CACNA2D2 – Calcium voltage-gated channel auxiliary subunit alpha2delta 2 in Sus scrofa [A0A8W4FF87]

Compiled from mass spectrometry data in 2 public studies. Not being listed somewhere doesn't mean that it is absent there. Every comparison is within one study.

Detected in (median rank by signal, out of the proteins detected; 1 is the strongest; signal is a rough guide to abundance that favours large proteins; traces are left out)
* cerebral cortex  #1700 of 4600 (1 study)
* caudate nucleus  #1900 of 5100 (1 study)
* pituitary gland  #2500 of 6400 (1 study)